selenow2a, Selenoprotein W, 2a in Danio rerio

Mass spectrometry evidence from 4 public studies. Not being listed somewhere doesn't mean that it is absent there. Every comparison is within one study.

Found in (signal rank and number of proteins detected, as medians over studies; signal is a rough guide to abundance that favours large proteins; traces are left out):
- liver [#1700 of 5200 (1 study)]
- larva [#2500 of 6000 (1 study)]
- larval trunk [#3400 of 5700 (1 study)]
- sperm [#3200 of 4700 (1 study)]